== zgc:65997, Uncharacterized protein LOC794398 in Danio rerio ==

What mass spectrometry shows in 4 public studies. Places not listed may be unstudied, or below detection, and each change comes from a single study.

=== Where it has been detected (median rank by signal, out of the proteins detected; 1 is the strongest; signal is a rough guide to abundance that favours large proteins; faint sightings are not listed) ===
ventricle; no. 600 of 5000 (1 study)
atrium; no. 760 of 5300 (1 study)
larva; no. 1800 of 6000 (1 study)
liver; no. 2400 of 5200 (1 study)
sperm; no. 2300 of 4700 (1 study)